Isocitrate dehydrogenase [NADP] cytoplasmic (Idh1), Rattus norvegicus [P41562]

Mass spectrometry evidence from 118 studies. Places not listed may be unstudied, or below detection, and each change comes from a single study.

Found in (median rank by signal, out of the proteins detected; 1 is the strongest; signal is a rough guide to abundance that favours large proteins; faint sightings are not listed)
cultured neuronal cells [no. 89 of 6300 (1 study)]
kidney [no. 72 of 4000 (6 studies, 50 to 140)]
oligodendrocyte precursor cells [no. 84 of 3400 (1 study)]
primary hepatocytes [no. 75 of 2200 (1 study)]
liver [no. 90 of 3000 (14 studies, middle half 67 to 110)]
cortical neurons [no. 100 of 3300 (2 studies, 67 to 140)]
PC12 cells [no. 140 of 3600 (3 studies, 61 to 170)]
kidney tubules [no. 210 of 5900 (1 study)]
NR8383 cells [no. 210 of 3700 (2 studies, 160 to 250)]
urine [no. 150 of 1900 (1 study)]
ovary [no. 190 of 2400 (1 study)]
colon [no. 180 of 1800 (1 study)]
visual cortex [no. 190 of 1900 (1 study)]
bronchoalveolar lavage fluid [no. 100 of 470 (1 study)]
glomerulus [no. 390 of 6200 (1 study)]
neurointermediate lobe of pituitary [no. 440 of 7400 (2 studies, 320 to 560)]
Sertoli cells [no. 340 of 4400 (1 study)]
trigeminal ganglion [no. 360 of 4800 (1 study)]
liver microtissues [no. 160 of 880 (1 study)]
NR8383 macrophages [no. 210 of 1300 (1 study)]
left ventricle [no. 440 of 5400 (1 study)]
prostate [no. 380 of 3900 (1 study)]
lung [no. 480 of 5100 (3 studies, 320 to 590)]
lateral septum [no. 420 of 3800 (1 study)]
cardiac fibroblasts [no. 370 of 2800 (1 study)]
medial prefrontal cortex [no. 470 of 4500 (1 study)]
INS-1E cells [no. 570 of 6300 (2 studies, 450 to 690)]
spermatids [no. 510 of 4200 (1 study)]
spermatocytes [no. 530 of 4300 (1 study)]
spinal cord [no. 610 of 5500 (4 studies, 460 to 1500)]
right ventricle [no. 480 of 3200 (2 studies, 410 to 540)]
submandibular gland [no. 580 of 4700 (1 study)]
testis [no. 480 of 3000 (4 studies, 380 to 540)]
heart left ventricle [no. 500 of 3300 (5 studies, 170 to 680)]
medial amygdala [no. 590 of 4500 (1 study)]
cochlea [no. 400 of 2000 (1 study)]
frontal cortex [no. 680 of 5800 (2 studies, 600 to 760)]
heart [no. 420 of 2100 (13 studies, middle half 280 to 550)]
brain [no. 530 of 3200 (9 studies, middle half 460 to 790)]
cardiomyocyte-neuron co-culture [no. 480 of 2500 (1 study)]
nucleus accumbens [no. 750 of 5900 (2 studies, 340 to 1200)]
hippocampus [no. 640 of 4200 (10 studies, middle half 360 to 820)]
bone marrow mesenchymal stromal cells [no. 860 of 7300 (1 study)]
cardiomyocytes [no. 620 of 3500 (4 studies, 600 to 700)]
ependymal cells [no. 360 of 1100 (1 study)]
astrocytes [no. 520 of 2200 (2 studies, 320 to 710)]
INS-1 832/13 cells [no. 630 of 3200 (1 study)]
INS-1 cells [no. 800 of 5000 (1 study)]
RCS cells [no. 680 of 3400 (1 study)]
left atrium [no. 920 of 5600 (1 study)]
heart ventricle [no. 570 of 2100 (1 study)]
right atrium [no. 950 of 5700 (1 study)]
neocortex [no. 740 of 3300 (1 study)]
plantaris muscle [no. 440 of 1100 (1 study)]
thymus [no. 820 of 3800 (1 study)]
muscle [no. 520 of 1400 (1 study)]
C6 cells [no. 450 of 1100 (2 studies, 400 to 500)]
skeletal muscle [no. 730 of 2600 (2 studies, 690 to 760)]
primitive heart tube [no. 1200 of 7100 (1 study)]
spleen [no. 770 of 2600 (1 study)]
retina [no. 410 of 690 (1 study)]
spinal dorsal horn [no. 680 of 1700 (1 study)]
cerebellar white matter [no. 1200 of 4900 (1 study)]
R28 cells [no. 1300 of 4200 (1 study)]
cerebellum molecular layer [no. 1600 of 5100 (1 study)]
atrial cardiomyocytes [no. 1500 of 4400 (1 study)]
cerebral cortex [no. 1500 of 3900 (1 study)]
heart primordium [no. 2100 of 7200 (1 study)]

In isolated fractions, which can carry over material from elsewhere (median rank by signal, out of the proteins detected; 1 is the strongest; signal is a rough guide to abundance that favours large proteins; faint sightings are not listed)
outer renal cortex, depleted of abundant proteins [no. 55 of 1500 (1 study)]
juxtamedullary renal cortex, depleted of abundant proteins [no. 63 of 1500 (1 study)]
kidney, mitochondria [no. 53 of 810 (1 study)]
cultured neurons, membranes [no. 120 of 2300 (1 study)]
PC12 cells, culture medium [no. 100 of 1600 (2 studies, 71 to 140)]
primary hepatocytes, culture medium [no. 75 of 720 (1 study)]
NR8383 macrophages, culture medium [no. 77 of 540 (1 study)]
NR8383 cells, culture medium [no. 74 of 450 (1 study)]
cultured neuronal cells, culture medium [no. 190 of 2900 (1 study)]
prefrontal cortex, cytosol [no. 140 of 1200 (2 studies, 130 to 140)]
INS-1E cells, cytoplasm [no. 340 of 6800 (1 study)]
prefrontal cortex, synaptosol [no. 130 of 850 (1 study)]
hippocampus, synaptoneurosomes [no. 290 of 3800 (1 study)]
prefrontal cortex, non-synaptic mitochondria [no. 160 of 960 (1 study)]
C6 cells, culture medium [no. 180 of 630 (1 study)]
frontal cortex, synaptosomes [no. 890 of 6700 (1 study)]
liver, microsomes [no. 850 of 5400 (1 study)]

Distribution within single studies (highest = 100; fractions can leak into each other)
left ventricle 100, right ventricle 71, right atrium 31, left atrium 27
liver 100, kidney 53, testis 10, heart 10, down to spleen 5
kidney 100, testis 20, lung 19, skeletal muscle 13
liver 100, kidney 73, testis 13, brain 12
fractions of INS-1E cells: cytoplasm 100, whole 35, membranes 1, nucleus 1

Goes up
left ventricle myocardium of adult Wistar rats; supravalvar aortic stenosis vs sham control, both sedentary: 2x (n=10)
hippocampus of 8.5-month-old male rats; NHE6 knockout vs wild type: 1.4x (n=7)
membrane-enriched fraction of rat L6 myoblast cell line differentiated into myotubes; 7-day myotubes vs undifferentiated myoblasts: 1.3x (n=3)
rat primary oligodendrocyte precursor cells differentiated into oligodendrocytes in culture for 72 h after siRNA electroporation; Fbxw7 siRNA knockdown vs non-targeting control siRNA: 1.3x (n=5)
primary oligodendrocyte precursor cells from neonatal rat cortex, differentiated in culture; 6 days of differentiation vs undifferentiated: 1.9x (n=2)
rat PC12 cells (total cell lysate); ATG5 knockout vs wild type: 1.7x (n=3)

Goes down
colonic epithelial cells isolated from male Wistar Munich rats; bile acid diet (1% w/w, 10 days) vs control diet: 1.6x (n=5)

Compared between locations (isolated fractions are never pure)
Rattus norvegicus; brain vs liver: 7.5x lower (n=3)
Rattus norvegicus; cardiac fibroblasts vs cardiomyocytes: 1.6x higher (n=3)
femoral bone tissue of rats; defect callus with scaffold vs contralateral bone, non-diabetic rats, 21 days: 1.4x higher (n=4)
Rattus norvegicus INS-1E cells; cytoplasm vs total lysate: 2.2x higher (n=3)
Rattus norvegicus INS-1E cells; membrane fraction vs total lysate: 30x lower (n=3)
Rattus norvegicus INS-1E cells; nucleus vs total lysate: 34x lower (n=3)
Rattus norvegicus; kidney vs lung: 7.4x higher (n=8, technical repeats)
Rattus norvegicus; tubules vs glomeruli, after ex vivo perifusion: 2.7x higher (n=3)
heart tissue of rats; left atrium vs left ventricle: 3.4x lower (n=3)
Rattus norvegicus; liver vs brain: 13x higher (n=8, technical repeats)
Rattus norvegicus; lung vs kidney: 5.5x lower (n=4)
Rattus norvegicus; skeletal muscle vs liver, both fresh frozen: 17x lower (n=4)
heart tissue of rats; right atrium vs right ventricle: 2.3x lower (n=3)
Rattus norvegicus; leg muscle vs kidney: 6.7x lower (n=4)
Rattus norvegicus; testis vs liver, both fresh frozen: 10x lower (n=4)
Rattus norvegicus; testis vs kidney: 4.8x lower (n=4)
Rattus norvegicus; testis vs liver: 6.7x lower (n=3)